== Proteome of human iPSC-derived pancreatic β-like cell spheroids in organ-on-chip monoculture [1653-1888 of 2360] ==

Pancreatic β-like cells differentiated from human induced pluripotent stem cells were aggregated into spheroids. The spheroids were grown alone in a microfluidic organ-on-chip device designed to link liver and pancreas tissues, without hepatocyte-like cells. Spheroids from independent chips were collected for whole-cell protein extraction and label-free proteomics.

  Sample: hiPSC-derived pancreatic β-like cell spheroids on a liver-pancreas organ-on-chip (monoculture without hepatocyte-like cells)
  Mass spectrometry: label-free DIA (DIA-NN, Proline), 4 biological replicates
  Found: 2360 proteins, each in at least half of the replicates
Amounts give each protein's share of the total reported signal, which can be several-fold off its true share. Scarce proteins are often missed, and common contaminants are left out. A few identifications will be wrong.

RECQL: 13 ppm, found in 3 of 4; NDUFB4: 13 ppm, found in 2 of 4; NDUFA7: 13 ppm, found in 3 of 4; TMOD1: 13 ppm, found in 3 of 4; SPR: 13 ppm, found in 2 of 4; CLN5: 13 ppm; CALD1: 13 ppm; SULT1E1: 13 ppm, found in 3 of 4; PRRC2A: 13 ppm, found in 2 of 4; EXOC7: 13 ppm; HDHD3: 13 ppm, found in 2 of 4; MINK1: 13 ppm; PRKCD: 13 ppm, found in 3 of 4; DDX21: 13 ppm, found in 3 of 4; CMTM4: 13 ppm, found in 2 of 4; TPR: 13 ppm; STAM: 13 ppm; PNPT1: 13 ppm; VAV2: 13 ppm; LSAMP: 13 ppm; NELFCD: 13 ppm, found in 2 of 4; GBA3: 13 ppm, found in 3 of 4; GRIPAP1: 12 ppm, found in 2 of 4; SMARCA5: 12 ppm, found in 3 of 4.
RCC2: 12 ppm, found in 3 of 4; LIN28B: 12 ppm, found in 3 of 4; SNAP29: 12 ppm, found in 3 of 4; VWA8: 12 ppm; STAU1: 12 ppm, found in 3 of 4; PPOX: 12 ppm, found in 3 of 4; ADI1: 12 ppm, found in 3 of 4; ISOC1: 12 ppm, found in 2 of 4; NDRG3: 12 ppm, found in 2 of 4; PRSS3: 12 ppm; XPO7: 12 ppm; RPUSD4: 12 ppm, found in 3 of 4; GALNT2: 12 ppm, found in 3 of 4; CAPG: 12 ppm, found in 3 of 4; CCS: 12 ppm, found in 3 of 4; DFFA: 12 ppm; PRRC2C: 12 ppm, found in 3 of 4; ERMP1: 12 ppm, found in 3 of 4; CLGN: 12 ppm, found in 3 of 4; PCK2: 12 ppm, found in 2 of 4; IFT25: 12 ppm, found in 2 of 4; NT5DC1: 12 ppm, found in 2 of 4; AGPAT5: 12 ppm, found in 3 of 4; GLIPR2: 12 ppm, found in 2 of 4.
MSMO1: 12 ppm; FDX1: 12 ppm, found in 2 of 4; GUK1: 12 ppm, found in 3 of 4; ASMTL: 12 ppm, found in 3 of 4; PSME3: 12 ppm, found in 2 of 4; USP7: 12 ppm, found in 3 of 4; MRPL1: 11 ppm, found in 3 of 4; NAE1: 11 ppm; ABI1: 11 ppm; ARHGAP17: 11 ppm, found in 3 of 4; RMDN1: 11 ppm, found in 2 of 4; CYP27A1: 11 ppm, found in 3 of 4; NXN: 11 ppm, found in 3 of 4; NT5DC2: 11 ppm; DAZAP1: 11 ppm; P3H3: 11 ppm, found in 3 of 4; ABHD11: 11 ppm; APOOL: 11 ppm, found in 3 of 4; MIA3: 11 ppm, found in 3 of 4; CCDC124: 11 ppm, found in 3 of 4; ARFIP1: 11 ppm, found in 3 of 4; AP3B1: 11 ppm, found in 3 of 4; ABCB7: 11 ppm, found in 3 of 4; DCAKD: 11 ppm, found in 2 of 4.
RPRD1B: 11 ppm; DCTN6: 11 ppm, found in 3 of 4; ZC3HAV1L: 11 ppm, found in 3 of 4; CHST3: 11 ppm, found in 2 of 4; EPS15: 11 ppm, found in 3 of 4; TRIR: 10 ppm; PBDC1: 10 ppm, found in 3 of 4; PURB: 10 ppm, found in 3 of 4; PCDH12: 10 ppm, found in 2 of 4; ADPRS: 10 ppm, found in 2 of 4; EIF3F: 10 ppm, found in 2 of 4; YTHDF3: 10 ppm, found in 3 of 4; NARS2: 10 ppm, found in 2 of 4; CSTF1: 10 ppm, found in 2 of 4; NDUFB5: 10 ppm, found in 3 of 4; QSOX2: 10 ppm, found in 3 of 4; PPM1B: 10 ppm; CMBL: 10 ppm, found in 3 of 4; ELAPOR1: 10 ppm, found in 3 of 4; NRP1: 10 ppm, found in 2 of 4; BAG2: 9.9 ppm, found in 3 of 4; SLC25A20: 9.9 ppm, found in 2 of 4; ALG5: 9.8 ppm, found in 2 of 4; SCAMP3: 9.8 ppm, found in 2 of 4.
CRK: 9.8 ppm, found in 3 of 4; PRMT6: 9.7 ppm, found in 2 of 4; XRN2: 9.7 ppm, found in 3 of 4; MRPS35: 9.7 ppm; USP47: 9.6 ppm, found in 3 of 4; GIPC1: 9.6 ppm, found in 3 of 4; RELN: 9.5 ppm, found in 2 of 4; PLRG1: 9.5 ppm, found in 3 of 4; TOM1L1: 9.5 ppm, found in 3 of 4; PICALM: 9.5 ppm, found in 3 of 4; ATP1B1: 9.5 ppm, found in 3 of 4; LPP: 9.5 ppm, found in 3 of 4; SLC38A10: 9.5 ppm, found in 2 of 4; PTK7: 9.4 ppm, found in 3 of 4; MRPL21: 9.4 ppm, found in 2 of 4; NUP93: 9.4 ppm; CTPS2: 9.4 ppm, found in 2 of 4; TOP1: 9.3 ppm; ABHD14B: 9.3 ppm, found in 3 of 4; PSMF1: 9.3 ppm, found in 2 of 4; GAK: 9.3 ppm, found in 3 of 4; VPS13C: 9.2 ppm, found in 3 of 4; AUH: 9.2 ppm, found in 3 of 4; RPA1: 9.2 ppm, found in 3 of 4.
UBE2Z: 9.1 ppm, found in 3 of 4; NDUFB8: 9.1 ppm, found in 2 of 4; HACD2: 9.1 ppm, found in 2 of 4; UBE2O: 9 ppm, found in 3 of 4; SYAP1: 9 ppm, found in 3 of 4; MRPL45: 8.9 ppm, found in 3 of 4; THOC2: 8.9 ppm, found in 3 of 4; MRPL11: 8.9 ppm, found in 2 of 4; GOLGA2: 8.8 ppm, found in 3 of 4; GMPPA: 8.8 ppm, found in 3 of 4; MRPL24: 8.8 ppm, found in 3 of 4; UNC119: 8.7 ppm, found in 3 of 4; EXOG: 8.7 ppm; LSR: 8.6 ppm, found in 3 of 4; CSK: 8.6 ppm; DPCD: 8.6 ppm, found in 2 of 4; RRAGC: 8.6 ppm; L2HGDH: 8.6 ppm, found in 2 of 4; NQO1: 8.5 ppm, found in 3 of 4; UQCC1: 8.5 ppm, found in 3 of 4; TRIM25: 8.5 ppm, found in 3 of 4; TM7SF2: 8.4 ppm, found in 2 of 4; MYO1C: 8.4 ppm, found in 3 of 4; ILKAP: 8.4 ppm, found in 2 of 4.
GSTT1: 8.3 ppm, found in 3 of 4; NHLRC3: 8.3 ppm, found in 3 of 4; RAB27B: 8.2 ppm, found in 3 of 4; SNF8: 8.2 ppm, found in 2 of 4; UNC119B: 8.2 ppm, found in 3 of 4; GNPAT: 8.2 ppm, found in 2 of 4; SON: 8 ppm, found in 2 of 4; CHDH: 8 ppm, found in 3 of 4; KIF13B: 7.9 ppm; NAXD: 7.9 ppm; ALAD: 7.9 ppm; BYSL: 7.9 ppm, found in 2 of 4; GAPVD1: 7.9 ppm, found in 2 of 4; TOR1B: 7.9 ppm, found in 2 of 4; GNL1: 7.8 ppm, found in 3 of 4; FLOT2: 7.8 ppm, found in 2 of 4; MRPL15: 7.8 ppm, found in 2 of 4; ERLEC1: 7.7 ppm, found in 3 of 4; IFT27: 7.7 ppm, found in 3 of 4; APP: 7.7 ppm; TPPP: 7.6 ppm, found in 3 of 4; SLC35B2: 7.6 ppm, found in 2 of 4; SH3GL1: 7.6 ppm; PNMT: 7.6 ppm, found in 2 of 4.
MRPS28: 7.6 ppm, found in 3 of 4; LIMA1: 7.5 ppm, found in 3 of 4; PDPR: 7.5 ppm, found in 3 of 4; BTD: 7.5 ppm, found in 3 of 4; GAR1: 7.5 ppm, found in 3 of 4; CGN: 7.5 ppm, found in 3 of 4; PLEKHA1: 7.5 ppm, found in 3 of 4; GALC: 7.4 ppm, found in 3 of 4; MRPL55: 7.4 ppm, found in 3 of 4; NUDT16: 7.4 ppm, found in 3 of 4; BOLA2: 7.1 ppm, found in 2 of 4; FLOT1: 7.1 ppm, found in 3 of 4; SPINT1: 7.1 ppm, found in 3 of 4; POLR1C: 7.1 ppm, found in 3 of 4; GALNS: 7.1 ppm, found in 2 of 4; CRYBA2: 7 ppm, found in 2 of 4; MYO18A: 7 ppm, found in 3 of 4; CIAPIN1: 7 ppm, found in 2 of 4; ANXA10: 7 ppm, found in 3 of 4; SLC37A4: 6.9 ppm, found in 2 of 4; FKBP7: 6.9 ppm, found in 3 of 4; SNRNP40: 6.9 ppm, found in 3 of 4; NPTN: 6.9 ppm, found in 3 of 4; RUFY3: 6.9 ppm, found in 3 of 4.
RAB9A: 6.8 ppm, found in 3 of 4; POLR2H: 6.8 ppm, found in 2 of 4; MAPK9: 6.8 ppm; KPNA6: 6.8 ppm, found in 2 of 4; AGL: 6.8 ppm, found in 3 of 4; OXA1L: 6.8 ppm, found in 2 of 4; ERGIC1: 6.8 ppm, found in 2 of 4; CZIB: 6.8 ppm, found in 2 of 4; POLR2B: 6.7 ppm, found in 3 of 4; PAPSS1: 6.7 ppm, found in 3 of 4; SEL1L: 6.6 ppm, found in 3 of 4; RAB3GAP1: 6.6 ppm, found in 3 of 4; CDC73: 6.6 ppm; SCAF4: 6.6 ppm, found in 3 of 4; SYNGR2: 6.6 ppm, found in 2 of 4; FAM98A: 6.6 ppm; OSGEP: 6.5 ppm, found in 3 of 4; FDXR: 6.5 ppm, found in 3 of 4; NFU1: 6.5 ppm, found in 2 of 4; THRAP3: 6.5 ppm, found in 3 of 4; APTX: 6.5 ppm, found in 3 of 4; SV2A: 6.4 ppm, found in 2 of 4; FABP2: 6.4 ppm, found in 2 of 4; LCLAT1: 6.4 ppm, found in 2 of 4.
LCMT1: 6.4 ppm, found in 3 of 4; TBCD: 6.3 ppm, found in 3 of 4; WASHC4: 6.3 ppm, found in 3 of 4; ACYP2: 6.3 ppm, found in 3 of 4; FTCD: 6.2 ppm, found in 2 of 4; CHMP1A: 6.2 ppm, found in 2 of 4; TMEM163: 6.2 ppm, found in 2 of 4; MRPL49: 6.2 ppm, found in 2 of 4; BCL2L13: 6.2 ppm, found in 2 of 4; NIFK: 6.2 ppm, found in 2 of 4; RAB32: 6.1 ppm, found in 2 of 4; NUDT4: 6.1 ppm, found in 3 of 4; NMNAT1: 6 ppm, found in 3 of 4; RMND1: 6 ppm; LGALSL: 6 ppm, found in 3 of 4; NUDCD2: 6 ppm, found in 2 of 4; LYPLA1: 6 ppm, found in 2 of 4; TMEM41B: 6 ppm, found in 3 of 4; HCFC1: 5.9 ppm, found in 3 of 4; NDUFC2: 5.9 ppm, found in 2 of 4.